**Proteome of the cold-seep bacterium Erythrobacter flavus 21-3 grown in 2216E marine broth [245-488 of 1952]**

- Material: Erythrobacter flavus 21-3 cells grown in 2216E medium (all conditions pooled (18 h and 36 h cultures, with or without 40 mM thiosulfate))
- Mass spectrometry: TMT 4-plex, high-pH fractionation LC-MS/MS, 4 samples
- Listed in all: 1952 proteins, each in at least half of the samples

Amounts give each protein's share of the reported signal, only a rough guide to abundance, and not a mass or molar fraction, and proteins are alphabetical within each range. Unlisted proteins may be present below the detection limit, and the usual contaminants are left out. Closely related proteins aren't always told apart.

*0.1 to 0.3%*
id	description
D0Y83_02335	peptide chain release factor 3
D0Y83_06505	sporulation protein
D0Y83_09465	methylmalonyl-CoA mutase
D0Y83_10260	S9 family peptidase
D0Y83_11560	succinate dehydrogenase iron-sulfur subunit
D0Y83_13165	DEAD/DEAH box helicase
D0Y83_13685	Lipoprotein
dgt	dNTP triphosphohydrolase
ruvB	Holliday junction branch migration DNA helicase RuvB

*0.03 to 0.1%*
id	description
addA	double-strand break repair helicase AddA
ahpC	peroxiredoxin
ald	alanine dehydrogenase
astD	succinylglutamate-semialdehyde dehydrogenase
bamD	outer membrane protein assembly factor BamD
cobT	cobaltochelatase subunit CobT
cysN	sulfate adenylyltransferase subunit CysN
D0Y83_00025	4-hydroxy-tetrahydrodipicolinate reductase
D0Y83_00160	ATP-binding protein
D0Y83_00225	TM0106 family RecB-like putative nuclease
D0Y83_00310	cobyric acid synthase
D0Y83_00420	histidine triad nucleotide-binding protein
D0Y83_00465	GGDEF domain-containing protein
D0Y83_00470	SDR family oxidoreductase
D0Y83_00475	acyl-CoA dehydrogenase
D0Y83_00500	alcohol dehydrogenase
D0Y83_00505	phosphotransferase family protein
D0Y83_00535	membrane dipeptidase
D0Y83_00635	DUF885 domain-containing protein
D0Y83_00640	DUF885 domain-containing protein
D0Y83_00725	acyl-CoA synthetase
D0Y83_00755	nitronate monooxygenase
D0Y83_01000	formate-dependent phosphoribosylglycinamide formyltransferase
D0Y83_01010	aspartate kinase
D0Y83_01155	co-chaperone GroES
D0Y83_01170	DUF305 domain-containing protein
D0Y83_01185	attachment protein
D0Y83_01205	histidine kinase
D0Y83_01245	3-hydroxybutyryl-CoA dehydrogenase
D0Y83_01270	NADP-dependent malic enzyme
D0Y83_01285	porin family protein
D0Y83_01355	alginate export family protein
D0Y83_01360	Uncharacterized protein
D0Y83_01365	bifunctional metallophosphatase/5-nucleotidase
D0Y83_01425	DsbA family protein
D0Y83_01430	thiol:disulfide interchange protein
D0Y83_01435	bifunctional metallophosphatase/5-nucleotidase
D0Y83_01450	DsbA family protein
D0Y83_01525	copper-translocating P-type ATPase
D0Y83_01760	Response receiver domain-containing protein
D0Y83_01765	histidine kinase
D0Y83_01975	inorganic diphosphatase
D0Y83_02260	Hsp33 family molecular chaperone HslO
D0Y83_02330	alpha/beta hydrolase
D0Y83_02350	phenylalanine--tRNA ligase subunit alpha
D0Y83_02410	Uncharacterized protein
D0Y83_02420	MotA/TolQ/ExbB proton channel family protein
D0Y83_02495	cytochrome b/b6
D0Y83_02645	efflux RND transporter periplasmic adaptor subunit
D0Y83_02695	J domain-containing protein
D0Y83_02775	DUF1013 domain-containing protein
D0Y83_02875	CarD family transcriptional regulator
D0Y83_02905	sorbosone dehydrogenase family protein
D0Y83_02920	ParB/RepB/Spo0J family partition protein
D0Y83_02950	dienelactone hydrolase family protein
D0Y83_02980	uroporphyrinogen decarboxylase
D0Y83_03060	Type I secretion protein TolC
D0Y83_03105	30S ribosomal protein S9
D0Y83_03250	phosphoribosylamine--glycine ligase
D0Y83_03700	amidohydrolase
D0Y83_03745	1-deoxy-D-xylulose-5-phosphate synthase
D0Y83_03765	amidohydrolase
D0Y83_03795	PilZ domain-containing protein
D0Y83_03830	NAD(P)/FAD-dependent oxidoreductase
D0Y83_03910	peroxiredoxin
D0Y83_04010	Beta-lactamase-related domain-containing protein
D0Y83_04055	MaoC family dehydratase
D0Y83_04325	methylcrotonoyl-CoA carboxylase
D0Y83_04445	ribonucleoside-diphosphate reductase subunit alpha
D0Y83_04475	ribonucleotide-diphosphate reductase subunit beta
D0Y83_04555	TonB-dependent receptor
D0Y83_04590	phosphoenolpyruvate carboxylase
D0Y83_04835	sorbosone dehydrogenase family protein
D0Y83_04905	SDR family NAD(P)-dependent oxidoreductase
D0Y83_05060	YdcF family protein
D0Y83_05155	DUF4136 domain-containing protein
D0Y83_05190	catalase
D0Y83_05305	SDR family NAD(P)-dependent oxidoreductase
D0Y83_05385	DNA-directed RNA polymerase subunit omega
D0Y83_05490	translation initiation factor IF-3
D0Y83_05510	class II fumarate hydratase
D0Y83_05570	DUF3597 domain-containing protein
D0Y83_05575	DUF1508 domain-containing protein
D0Y83_05675	DUF839 domain-containing protein
D0Y83_05890	glycine dehydrogenase subunit 2
D0Y83_06035	DNA starvation/stationary phase protection protein
D0Y83_06085	phytoene desaturase
D0Y83_06100	amidohydrolase family protein
D0Y83_06130	Transporter
D0Y83_06235	class II aldolase/adducin family protein
D0Y83_06250	Uncharacterized protein
D0Y83_06255	TonB-dependent hemoglobin/transferrin/lactoferrin family receptor
D0Y83_06370	Tetratricopeptide repeat protein
D0Y83_06430	serine--tRNA ligase
D0Y83_06535	ribosome biogenesis GTPase Der
D0Y83_06730	MCE family protein
D0Y83_06760	RluA family pseudouridine synthase
D0Y83_06815	Uncharacterized protein
D0Y83_06965	beta-N-acetylhexosaminidase
D0Y83_07010	outer membrane protein assembly factor
D0Y83_07015	DUF490 domain-containing protein
D0Y83_07060	leucyl aminopeptidase family protein
D0Y83_07105	cysteine synthase A
D0Y83_07120	division/cell wall cluster transcriptional repressor MraZ
D0Y83_07285	aldo/keto reductase
D0Y83_07440	thioredoxin-disulfide reductase
D0Y83_07505	CCA tRNA nucleotidyltransferase
D0Y83_07590	NAD(P)(+) transhydrogenase (Re/Si-specific) subunit beta
D0Y83_07695	phosphoribosylaminoimidazolesuccinocarboxamide synthase
D0Y83_07775	universal stress protein
D0Y83_07805	TonB-dependent siderophore receptor
D0Y83_08025	threonine synthase
D0Y83_08220	lysine--tRNA ligase
D0Y83_08295	Lrp/AsnC family transcriptional regulator
D0Y83_08320	acetyl-CoA carboxylase biotin carboxyl carrier protein
D0Y83_08575	beta-ketoacyl-ACP synthase III
D0Y83_08790	acyl carrier protein
D0Y83_08840	peroxiredoxin
D0Y83_08845	TonB-dependent receptor
D0Y83_08880	efflux RND transporter periplasmic adaptor subunit
D0Y83_08925	CBS domain-containing protein
D0Y83_08975	phosphatase
D0Y83_09415	NAD(+) synthase
D0Y83_09460	2-(1,2-epoxy-1,2-dihydrophenyl)acetyl-CoA isomerase
D0Y83_09485	O-acetylhomoserine aminocarboxypropyltransferase
D0Y83_09515	Antifreeze glycopeptide polyprotein
D0Y83_09525	acetyl-CoA carboxylase carboxyltransferase subunit alpha
D0Y83_09530	LysM peptidoglycan-binding domain-containing protein
D0Y83_09835	phosphoglycerate kinase
D0Y83_09850	flavodoxin family protein
D0Y83_10040	phosphate ABC transporter ATP-binding protein
D0Y83_10055	phosphate ABC transporter substrate-binding protein
D0Y83_10390	DUF883 family protein
D0Y83_10520	50S ribosomal protein L25/general stress protein Ctc
D0Y83_10535	glycine--tRNA ligase subunit alpha
D0Y83_10595	tyrosine--tRNA ligase
D0Y83_10655	penicillin-binding protein activator
D0Y83_10700	ribonuclease PH
D0Y83_10785	proline--tRNA ligase
D0Y83_10865	methionine--tRNA ligase
D0Y83_11015	CHAT domain-containing protein
D0Y83_11050	sigma-54-dependent Fis family transcriptional regulator
D0Y83_11160	VOC family protein
D0Y83_11360	ATPase
D0Y83_11450	NADH-quinone oxidoreductase subunit B
D0Y83_11460	coniferyl aldehyde dehydrogenase
D0Y83_11500	bifunctional 3-hydroxydecanoyl-ACP dehydratase/trans-2-decenoyl-ACP isomerase
D0Y83_11745	amidophosphoribosyltransferase
D0Y83_11750	SDR family NAD(P)-dependent oxidoreductase
D0Y83_11790	2-oxoacid:acceptor oxidoreductase subunit alpha
D0Y83_12300	orotidine-5-phosphate decarboxylase
D0Y83_12435	polysaccharide export protein
D0Y83_12495	UDP-N-acetylglucosamine 2-epimerase (non-hydrolyzing)
D0Y83_12550	nucleotide sugar dehydrogenase
D0Y83_12590	lytic transglycosylase domain-containing protein
D0Y83_12800	amidase
D0Y83_12830	50S ribosomal protein L17
D0Y83_12845	30S ribosomal protein S13
D0Y83_12890	50S ribosomal protein L18
D0Y83_12915	50S ribosomal protein L24
D0Y83_12920	50S ribosomal protein L14
D0Y83_12955	50S ribosomal protein L2
D0Y83_12965	50S ribosomal protein L4
D0Y83_12975	30S ribosomal protein S10
D0Y83_13050	VWFA domain-containing protein
D0Y83_13095	aminotransferase class I/II-fold pyridoxal phosphate-dependent enzyme
D0Y83_13155	glutathione-disulfide reductase
D0Y83_13275	saccharopine dehydrogenase family protein
D0Y83_13360	malonic semialdehyde reductase
D0Y83_13380	transcriptional repressor
D0Y83_13610	primosomal protein N
D0Y83_13755	phosphoribosylformylglycinamidine cyclo-ligase
D0Y83_13775	nucleoside-diphosphate kinase
D0Y83_13820	malate synthase G
D0Y83_13825	hydrolase
D0Y83_13835	succinylarginine dihydrolase
D0Y83_13855	LemA family protein
D0Y83_13905	ABC transporter permease
D0Y83_13975	ubiquinone biosynthesis protein UbiH
D0Y83_14035	acyl-CoA dehydrogenase
D0Y83_14430	NADPH:quinone oxidoreductase family protein
D0Y83_14435	DUF1476 domain-containing protein
D0Y83_14450	NUDIX domain-containing protein
D0Y83_14600	CoA ester lyase
D0Y83_14635	3-hydroxyacyl-CoA dehydrogenase
D0Y83_14650	efflux transporter outer membrane subunit
D0Y83_15100	aspartate/tyrosine/aromatic aminotransferase
D0Y83_15420	phasin family protein
D0Y83_15480	sigma-70 family RNA polymerase sigma factor
D0Y83_15620	S-(hydroxymethyl)glutathione dehydrogenase/class III alcohol dehydrogenase
D0Y83_15695	protease modulator HflC
dapD	2,3,4,5-tetrahydropyridine-2,6-dicarboxylate N-succinyltransferase
dnaJ	molecular chaperone DnaJ
egtD	L-histidine N(alpha)-methyltransferase
fabI	enoyl-[acyl-carrier-protein] reductase FabI
folD	bifunctional methylenetetrahydrofolate dehydrogenase/methenyltetrahydrofolate cyclohydrolase FolD
gcvT	glycine cleavage system aminomethyltransferase GcvT
ggt	gamma-glutamyltransferase
glmS	glutamine--fructose-6-phosphate transaminase (isomerizing)
glmU	bifunctional UDP-N-acetylglucosamine diphosphorylase/glucosamine-1-phosphate N-acetyltransferase GlmU
greA	transcription elongation factor GreA
hisD	histidinol dehydrogenase
hslU	ATP-dependent protease ATPase subunit HslU
ligA	NAD-dependent DNA ligase LigA
lipA	lipoyl synthase
lysA	diaminopimelate decarboxylase
map	type I methionyl aminopeptidase
mfd	transcription-repair coupling factor
mmsB	3-hydroxyisobutyrate dehydrogenase
msrA	peptide-methionine (S)-S-oxide reductase
murA	UDP-N-acetylglucosamine 1-carboxyvinyltransferase
murG	undecaprenyldiphospho-muramoylpentapeptide beta-N-acetylglucosaminyltransferase
nadA	quinolinate synthase NadA
nadC	carboxylating nicotinate-nucleotide diphosphorylase
nuoI	NADH-quinone oxidoreductase subunit NuoI
nusG	transcription termination/antitermination factor NusG
parC	DNA topoisomerase IV subunit A
parE	DNA topoisomerase IV subunit B
pdhA	pyruvate dehydrogenase (acetyl-transferring) E1 component subunit alpha
phaC	class I poly(R)-hydroxyalkanoic acid synthase
phaR	polyhydroxyalkanoate synthesis repressor PhaR
ptsP	phosphoenolpyruvate--protein phosphotransferase
purQ	phosphoribosylformylglycinamidine synthase subunit PurQ
recN	DNA repair protein RecN
ribB	3,4-dihydroxy-2-butanone-4-phosphate synthase
smc	chromosome segregation protein SMC
ssb	single-stranded DNA-binding protein
sufC	Fe-S cluster assembly ATPase SufC
thiS	sulfur carrier protein ThiS
tolB	Tol-Pal system protein TolB
trpB	tryptophan synthase subunit beta
trpE	anthranilate synthase component I
trxB	thioredoxin-disulfide reductase
uvrB	excinuclease ABC subunit UvrB
yidC	membrane protein insertase YidC